**PF3D7_0510800 WD repeat-containing protein, putative in Plasmodium falciparum**

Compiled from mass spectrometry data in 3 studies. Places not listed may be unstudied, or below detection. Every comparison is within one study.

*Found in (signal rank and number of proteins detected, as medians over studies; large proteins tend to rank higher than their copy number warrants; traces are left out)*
- stage V gametocytes  no. 930 of 2300 (1 study)
- cultured cells  no. 1300 of 4100 (1 study)

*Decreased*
- DPL deletion vs wild type, day 6 — Plasmodium falciparum IGP2 gametocytes in cultured human red blood cells — 2.1x (n=4)
- DPL deletion vs wild type, day 9 — Plasmodium falciparum IGP2 gametocytes in cultured human red blood cells — 2.4x (n=4)
- DPL deletion vs wild type, day 12 — Plasmodium falciparum IGP2 gametocytes in cultured human red blood cells — 3x (n=4)

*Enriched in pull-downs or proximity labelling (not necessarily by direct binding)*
- SPM3-BirA*-GFP pull-down vs parental control pull-down — streptavidin pull-downs from Plasmodium falciparum 3D7-iGP stage III gametocytes grown in human erythrocytes — 3.9x (n=3)